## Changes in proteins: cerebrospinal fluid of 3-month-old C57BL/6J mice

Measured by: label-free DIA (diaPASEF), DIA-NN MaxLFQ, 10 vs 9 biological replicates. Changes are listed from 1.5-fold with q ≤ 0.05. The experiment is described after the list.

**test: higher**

| gene name | description | fold change |
| --- | --- | --- |
| Cx3cl1 | Fractalkine | 10× |
| Ca4 | Carbonic anhydrase 4 | 8.1× |
| Il34 | Interleukin-34 | 6.7× |
| Slitrk3 | SLIT and NTRK-like protein 3 | 5.6× |
| Klk6 | Kallikrein related-peptidase 6 | 5× |
| Cpm | Carboxypeptidase M | 4.5× |
| Tmem106b | Transmembrane protein 106B | 4.5× |
| Sema3e | Semaphorin-3E | 4.3× |
| Pld3 | 5'-3' exonuclease PLD3 | 4× |
| Arsg | Arylsulfatase G | 3.9× |
| Sema3a | Semaphorin-3A | 3.9× |
| Adgrb3 | Adhesion G protein-coupled receptor B3 | 3.8× |
| Entpd2 | Ectonucleoside triphosphate diphosphohydrolase 2 | 3.8× |
| Enpp4 | Bis(5'-adenosyl)-triphosphatase enpp4 | 3.6× |
| Lingo1 | Leucine-rich repeat and immunoglobulin-like domain-containing nogo receptor-interacting protein 1 | 3.5× |
| Arsb | Arylsulfatase B | 3.5× |
| Lingo2 | Leucine-rich repeat and immunoglobulin-like domain-containing nogo receptor-interacting protein 2 | 3.4× |
| Plbd2 | Putative phospholipase B-like 2 | 3.4× |
| Camk2a | Calcium/calmodulin-dependent protein kinase type II subunit alpha | 3.4× |
| Npc1 | NPC intracellular cholesterol transporter 1 | 3.4× |
| Chad | Chondroadherin | 3.3× |
| Slitrk2 | SLIT and NTRK-like protein 2 | 3.2× |
| Ca11 | Carbonic anhydrase-related protein 11 | 3.2× |
| Rtn4rl2 | Reticulon-4 receptor-like 2 | 3.1× |
| Sema3c | Semaphorin-3C | 3.1× |
| Sema7a | Semaphorin-7A | 3.1× |
| Gpc5 | Glypican-5 | 3.1× |
| Cela1 | Chymotrypsin-like elastase family member 1 | 2.9× |
| Gpc1 | Glypican-1 | 2.9× |
| Arsa | Arylsulfatase A | 2.9× |
| Sema4a | Semaphorin-4A | 2.8× |
| Fam171b | Protein FAM171B | 2.8× |
| Rtn4rl1 | Reticulon-4 receptor-like 1 | 2.8× |
| Sfrp1 | Secreted frizzled-related protein 1 | 2.8× |
| Rtn4r | Reticulon-4 receptor | 2.7× |
| Ddr1 | Epithelial discoidin domain-containing receptor 1 | 2.7× |
| Ctrl | Chymopasin | 2.7× |
| Lrrc4 | Leucine-rich repeat-containing protein 4 | 2.7× |
| Smpdl3b | Acid sphingomyelinase-like phosphodiesterase 3b | 2.7× |
| Thy1 | Thy-1 membrane glycoprotein | 2.6× |
| Vwa7 | von Willebrand factor A domain-containing protein 7 | 2.6× |
| Lrrc4c | Leucine-rich repeat-containing protein 4C | 2.5× |
| Enpp6 | Glycerophosphocholine cholinephosphodiesterase ENPP6 | 2.5× |
| Nhlrc3 | NHL repeat-containing protein 3 | 2.5× |
| Lrfn1 | Leucine-rich repeat and fibronectin type III domain-containing protein 1 | 2.5× |
| Ntng2 | Netrin-G2 | 2.5× |
| Igsf8 | Immunoglobulin superfamily member 8 | 2.5× |
| Smpd1 | Sphingomyelin phosphodiesterase | 2.5× |
| Csmd2 | CUB and Sushi multiple domains 2 | 2.5× |
| Sema3d | Semaphorin-3D | 2.5× |
| Aldob | Fructose-bisphosphate aldolase B | 2.5× |
| Lrfn5 | Leucine-rich repeat and fibronectin type-III domain-containing protein 5 | 2.5× |
| Cela2a | Chymotrypsin-like elastase family member 2A | 2.4× |
| Ctrb1 | Chymotrypsinogen B | 2.4× |
| Ntng1 | Netrin-G1 | 2.4× |
| Lamp1 | Lysosome-associated membrane glycoprotein 1 | 2.4× |
| Lrrc4b | Leucine-rich repeat-containing protein 4B | 2.4× |
| Nlgn3 | Neuroligin-3 | 2.4× |
| Arsk | Arylsulfatase K | 2.4× |
| Dnase2 | Deoxyribonuclease-2-alpha | 2.3× |
| Angptl7 | Angiopoietin-related protein 7 | 2.3× |
| Serpine1 | Plasminogen activator inhibitor 1 | 2.3× |
| Tpbg | Trophoblast glycoprotein | 2.3× |
| Serpina7 | Thyroxine-binding globulin | 2.3× |
| Cd47 | Leukocyte surface antigen CD47 | 2.3× |
| Gas1 | Growth arrest-specific protein 1 | 2.3× |
| Fam234b | Protein FAM234B | 2.3× |
| Gria4 | Glutamate receptor 4 | 2.3× |
| Sirpa | Tyrosine-protein phosphatase non-receptor type substrate 1 | 2.3× |
| Ctso | Cathepsin O | 2.3× |
| Galns | N-acetylgalactosamine-6-sulfatase | 2.3× |
| Cbln3 | Cerebellin-3 | 2.3× |
| Ptn | Pleiotrophin | 2.3× |
| Ids | Iduronate 2-sulfatase | 2.2× |
| Dpp7 | Dipeptidyl peptidase 2 | 2.2× |
| Gpc4 | Glypican-4 | 2.2× |
| Ctbs | Di-N-acetylchitobiase | 2.2× |
| Trhde | Thyrotropin-releasing hormone-degrading ectoenzyme | 2.2× |
| Nptx1 | Neuronal pentraxin-1 | 2.2× |
| Nptx2 | Neuronal pentraxin-2 | 2.2× |
| Slitrk5 | SLIT and NTRK-like protein 5 | 2.1× |
| Gns | N-acetylglucosamine-6-sulfatase | 2.1× |
| Glb1 | Beta-galactosidase | 2.1× |
| Sema4b | Semaphorin-4B | 2.1× |
| Gal3st3 | Galactose-3-O-sulfotransferase 3 | 2.1× |
| Cd200 | OX-2 membrane glycoprotein | 2.1× |
| Sema3g | Semaphorin-3G | 2.1× |
| Gria2 | Glutamate receptor 2 | 2.1× |
| Ca10 | Carbonic anhydrase-related protein 10 | 2.1× |
| Epdr1 | Mammalian ependymin-related protein 1 | 2.1× |
| Scpep1 | Retinoid-inducible serine carboxypeptidase | 2× |
| Neu1 | Sialidase-1 | 2× |
| Cdh15 | Cadherin-15 | 2× |
| Masp1 | Mannan-binding lectin serine protease 1 | 2× |
| Bmp3 | Bone morphogenetic protein 3 | 2× |
| Nlgn4l | Neuroligin 4-like | 2× |
| Ptprt | Receptor-type tyrosine-protein phosphatase T | 2× |
| Sema3f | Semaphorin-3F | 2× |
| Cbln1 | Cerebellin-1 | 2× |
| Ctsb | Cathepsin B | 2× |
| Cln5 | Bis(monoacylglycero)phosphate synthase CLN5 | 2× |
| Smpdl3a | Cyclic GMP-AMP phosphodiesterase SMPDL3A | 1.9× |
| Impa1 | Inositol monophosphatase 1 | 1.9× |
| Ppt2 | Lysosomal thioesterase PPT2 | 1.9× |
| B3galt5 | Beta-1,3-galactosyltransferase 5 | 1.9× |
| Csf1 | Macrophage colony-stimulating factor 1 | 1.9× |
| Efna3 | Ephrin-A3 | 1.9× |
| Naga | Alpha-N-acetylgalactosaminidase | 1.9× |
| Negr1 | Neuronal growth regulator 1 | 1.9× |
| Slitrk4 | SLIT and NTRK-like protein 4 | 1.9× |
| Fuca1 | Tissue alpha-L-fucosidase | 1.9× |
| Spock2 | Testican-2 | 1.9× |
| Sema6b | Semaphorin-6B | 1.9× |
| Aplp2 | Amyloid beta precursor like protein 2 | 1.9× |
| Elfn2 | Protein phosphatase 1 regulatory subunit 29 | 1.9× |
| Naaa | N-acylethanolamine-hydrolyzing acid amidase | 1.9× |
| Hk1 | Hexokinase-1 | 1.9× |
| Abat | 4-aminobutyrate aminotransferase, mitochondrial | 1.8× |
| Cntnap4 | Contactin-associated protein-like 4 | 1.8× |
| Xylt2 | Xylosyltransferase 2 | 1.8× |
| Reln | Reelin | 1.8× |
| Tceal6 | Transcription elongation factor A (SII)-like 6 | 1.8× |
| Il1r2 | Interleukin-1 receptor type 2 | 1.8× |
| Icam5 | Intercellular adhesion molecule 5 | 1.8× |
| Cachd1 | VWFA and cache domain-containing protein 1 | 1.8× |
| Lipa | Lysosomal acid lipase/cholesteryl ester hydrolase | 1.8× |
| Sema6a | Semaphorin-6A | 1.8× |
| Lman2l | VIP36-like protein | 1.8× |
| Lamp2 | Lysosome-associated membrane glycoprotein 2 | 1.8× |
| Glmp | Glycosylated lysosomal membrane protein | 1.8× |
| Ppt1 | Palmitoyl-protein thioesterase 1 | 1.8× |
| Crp | C-reactive protein | 1.8× |
| Tpp1 | Tripeptidyl-peptidase 1 | 1.8× |
| Sod2 | Superoxide dismutase [Mn], mitochondrial | 1.8× |
| Cpe | Carboxypeptidase E | 1.8× |
| Plxna1 | Plexin-A1 | 1.8× |
| Olfm3 | Noelin-3 | 1.8× |
| Omg | Oligodendrocyte-myelin glycoprotein | 1.8× |
| Qpct | Glutaminyl-peptide cyclotransferase | 1.8× |
| Edil3 | EGF-like repeat and discoidin I-like domain-containing protein 3 | 1.7× |
| Adgrl3 | Adhesion G protein-coupled receptor L3 | 1.7× |
| Boc | Brother of CDO | 1.7× |
| Gpld1 | Phosphatidylinositol-glycan-specific phospholipase D | 1.7× |
| Serpinb1b | Leukocyte elastase inhibitor B | 1.7× |
| Atp6ap2 | Renin receptor | 1.7× |
| Pla2g15 | Lysosomal phospholipase A and acyltransferase | 1.7× |
| Nptxr | Neuronal pentraxin receptor | 1.7× |
| Mdga1 | MAM domain-containing glycosylphosphatidylinositol anchor protein 1 | 1.7× |
| Nt5e | 5'-nucleotidase | 1.7× |
| Galnt6 | Polypeptide N-acetylgalactosaminyltransferase 6 | 1.7× |
| Galnt13 | Polypeptide N-acetylgalactosaminyltransferase 13 | 1.7× |
| Siae | Sialate O-acetylesterase | 1.7× |
| Gpc6 | Glypican-6 | 1.7× |
| Galnt17 | Polypeptide N-acetylgalactosaminyltransferase 17 | 1.7× |
| Plxna2 | Plexin-A2 | 1.7× |
| Fgfbp1 | Fibroblast growth factor-binding protein 1 | 1.7× |
| Fuca2 | Plasma alpha-L-fucosidase | 1.7× |
| Fam171a1 | Family with sequence similarity 171, member A1 | 1.7× |
| Adam22 | Disintegrin and metalloproteinase domain-containing protein 22 | 1.7× |
| Plxna3 | Plexin-A3 | 1.7× |
| Dpysl2 | Dihydropyrimidinase-related protein 2 | 1.7× |
| Creg1 | Protein CREG1 | 1.7× |
| Lrfn2 | Leucine-rich repeat and fibronectin type-III domain-containing protein 2 | 1.6× |
| Cntnap2 | Contactin-associated protein-like 2 | 1.6× |
| Pla2g7 | Platelet-activating factor acetylhydrolase | 1.6× |
| St8sia1 | Alpha-N-acetylneuraminide alpha-2,8-sialyltransferase | 1.6× |
| Lama5 | Laminin subunit alpha-5 | 1.6× |
| Cpd | Carboxypeptidase D | 1.6× |
| Scn4b | Sodium channel regulatory subunit beta-4 | 1.6× |
| Nrxn2 | Neurexin-2 | 1.6× |
| Islr2 | Immunoglobulin superfamily containing leucine-rich repeat protein 2 | 1.6× |
| Gla | Alpha-galactosidase A | 1.6× |
| B4gat1 | Beta-1,4-glucuronyltransferase 1 | 1.6× |
| Efna1 | Ephrin-A1 | 1.6× |
| Minpp1 | Multiple inositol polyphosphate phosphatase 1 | 1.6× |
| Cbln4 | Cerebellin-4 | 1.6× |
| Psap | Prosaposin | 1.6× |
| Robo2 | Roundabout homolog 2 | 1.6× |
| Rida | 2-iminobutanoate/2-iminopropanoate deaminase | 1.6× |
| Atrn | Attractin | 1.6× |
| Ntrk2 | BDNF/NT-3 growth factors receptor | 1.6× |
| Col15a1 | Collagen alpha-1(XV) chain | 1.6× |
| Olfm2 | Noelin-2 | 1.6× |
| Sorcs1 | VPS10 domain-containing receptor SorCS1 | 1.6× |
| Manba | Beta-mannosidase | 1.6× |
| Tmem132b | Transmembrane protein 132B | 1.6× |
| Sorcs3 | VPS10 domain-containing receptor SorCS3 | 1.6× |
| Dcbld2 | Discoidin, CUB and LCCL domain-containing protein 2 | 1.5× |
| Nlgn1 | Neuroligin-1 | 1.5× |
| Gpx3 | Glutathione peroxidase 3 | 1.5× |
| Sema6c | Semaphorin-6C | 1.5× |
| Cbln2 | Cerebellin-2 | 1.5× |
| Amy2a5 | Pancreatic alpha-amylase 2a5 | 1.5× |
| Nrxn1 | Neurexin-1 | 1.5× |
| Acp2 | Lysosomal acid phosphatase | 1.5× |
| Pcdh9 | Protocadherin 9 | 1.5× |
| Sort1 | Sortilin | 1.5× |

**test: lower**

| gene | name | fold change |
| --- | --- | --- |
| Csf1r | Macrophage colony-stimulating factor 1 receptor | 38× |
| Lyz2 | Lysozyme C-2 | 27× |
| Ctss | Cathepsin S | 26× |
| Ly86 | Lymphocyte antigen 86 | 24× |
| C1qc | Complement C1q subcomponent subunit C | 20× |
| C1qa | Complement C1q subcomponent subunit A | 19× |
| C1qb | Complement C1q subcomponent subunit B | 17× |
| Siglech | Sialic acid binding Ig-like lectin H | 16× |
| Lyve1 | Lymphatic vessel endothelial hyaluronic acid receptor 1 | 15× |
| Hexb | Beta-hexosaminidase subunit beta | 13× |
| Cd14 | Monocyte differentiation antigen CD14 | 12× |
| F13a1 | Coagulation factor XIII A chain | 12× |
| Lyz1 | Lysozyme C-1 | 8.8× |
| Lag3 | Lymphocyte activation gene 3 protein | 7× |
| Cfp | Properdin | 3.9× |
| Man2b1 | Lysosomal alpha-mannosidase | 3.8× |
| Aldh3a1 | Aldehyde dehydrogenase, dimeric NADP-preferring | 3.6× |
| Tgfbr1 | TGF-beta receptor type-1 | 3.6× |
| Fcn1 | Ficolin-1 | 3.2× |
| Ctsc | Dipeptidyl peptidase 1 | 3.1× |
| Lgmn | Legumain | 2.9× |
| Clec4f | C-type lectin domain family 4 member F | 2.7× |
| Igkv6-15 | Immunoglobulin kappa variable 6-15 | 2.6× |
| Ighg1 | Ig gamma-1 chain C region, membrane-bound form | 2.6× |
| Apobec2 | C->U-editing enzyme APOBEC-2 | 2.4× |
| Rnase4 | Ribonuclease 4 | 2.4× |
| Sms | Spermine synthase | 2.3× |
| Igkv8-24 | Immunoglobulin kappa chain variable 8-24 | 2.3× |
| Ighv5-15 | Immunoglobulin heavy variable 5-15 | 2.2× |
| Igkv8-27 | Immunoglobulin kappa chain variable 8-27 | 2.2× |
| Ighv4-1 | Immunoglobulin heavy variable 4-1 | 2.2× |
| F13b | Coagulation factor XIII B chain | 2.2× |
| P01643 | Ig kappa chain V-V region MOPC 173 | 2.2× |
| Igkv4-57 | Immunoglobulin kappa variable 4-57 | 2.2× |
| Ighv1-82 | Immunoglobulin heavy variable 1-82 | 2.1× |
| Cald1 | Caldesmon 1 | 2.1× |
| Ctse | Cathepsin E | 2× |
| Igkv16-104 | Immunoglobulin kappa variable 16-104 | 2× |
| C4bpa | C4b-binding protein | 2× |
| Ighg2b | Immunoglobulin heavy constant gamma 2B | 2× |
| Impdh2 | Inosine-5'-monophosphate dehydrogenase 2 | 2× |
| Crispld2 | Cysteine-rich secretory protein LCCL domain-containing 2 | 1.9× |
| P06330 | Ig heavy chain V region AC38 205.12 | 1.9× |
| Igkv4-59 | Immunoglobulin kappa variable 4-59 | 1.9× |
| P01646 | Ig kappa chain V-V region HP 123E6 | 1.9× |
| Igkv9-124 | Immunoglobulin kappa chain variable 9-124 | 1.9× |
| Caly | Neuron-specific vesicular protein calcyon | 1.9× |
| Igkc | Immunoglobulin kappa constant | 1.9× |
| Hgfac | Hepatocyte growth factor activator serine protease | 1.8× |
| Ighv10-3 | Immunoglobulin heavy variable V10-3 | 1.8× |
| Retnlg | Resistin-like gamma | 1.8× |
| Lsr | Lipolysis-stimulated lipoprotein receptor | 1.8× |
| Hp | Haptoglobin | 1.8× |
| Cxcl16 | C-X-C motif chemokine 16 | 1.8× |
| Igkv6-13 | Immunoglobulin kappa variable 6-13 | 1.8× |
| B2m | Beta-2-microglobulin | 1.7× |
| Cst3 | Cystatin-C | 1.7× |
| F9 | Coagulation factor IX | 1.7× |
| Spon2 | Spondin-2 | 1.7× |
| Igkv5-39 | Immunoglobulin kappa variable 5-39 | 1.7× |
| Tnfrsf1a | Tumor necrosis factor receptor superfamily member 1A | 1.7× |
| Colec11 | Collectin-11 | 1.7× |
| Abtb1 | Ankyrin repeat and BTB/POZ domain-containing protein 1 | 1.7× |
| Ighv10-1 | Immunoglobulin heavy variable 10-1 | 1.7× |
| Lman2 | Vesicular integral-membrane protein VIP36 | 1.6× |
| Ifi30 | Gamma-interferon-inducible lysosomal thiol reductase | 1.6× |
| Fxyd2 | Sodium/potassium-transporting ATPase subunit gamma | 1.6× |
| Dmkn | Dermokine | 1.6× |
| Npl | N-acetylneuraminate lyase | 1.6× |
| Ucma | Unique cartilage matrix-associated protein | 1.6× |
| Ghr | Growth hormone receptor | 1.6× |
| Dlst | Dihydrolipoyllysine-residue succinyltransferase component of 2-oxoglutarate dehydrogenase complex, mitochondrial | 1.6× |
| Notch2 | Neurogenic locus notch homolog protein 2 | 1.6× |
| Mfap5 | Microfibrillar-associated protein 5 | 1.6× |
| Ttr | Transthyretin | 1.5× |
| Nxph4 | Neurexophilin | 1.5× |
| Mia | Melanoma-derived growth regulatory protein | 1.5× |
| Plxdc2 | Plexin domain-containing protein 2 | 1.5× |
| Cfhr4 | Complement factor H-related 4 | 1.5× |
| Spink1 | Serine protease inhibitor Kazal-type 1 | 1.5× |
| Ecrg4 | Augurin | 1.5× |

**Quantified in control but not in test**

| gene name | description | replicates detected |
| --- | --- | --- |
| Mrc1 | Macrophage mannose receptor 1 | 9/9 |

What differed: pexidartinib (PLX3397) microglia depletion vs untreated control. Two-month-old C57BL/6J mice of both sexes were fed chow containing pexidartinib (PLX3397) or a matched control chow for four weeks before cerebrospinal fluid was collected from the cisterna magna. Pexidartinib blocks the colony-stimulating factor 1 receptor (CSF1R), whose signalling microglia need to survive, so the treatment removes most microglia from the brain. Border-associated macrophages in the perivascular spaces, meninges and choroid plexus also depend on CSF1R and can be depleted too.

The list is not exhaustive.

Proteins made by microglia and brain macrophages fall sharply: Csf1r itself, cathepsin S, lysozyme, the three C1q chains, Siglech and Hexb. Lyve1 and Mrc1, which mark border-associated macrophages, also drop, with Mrc1 not detected in treated mice, so the loss extends beyond parenchymal microglia. The CSF1R ligand interleukin-34 and the neuronal chemokine fractalkine (Cx3cl1), which signals to microglia, rise, in line with less uptake or signalling by their receptor-bearing cells.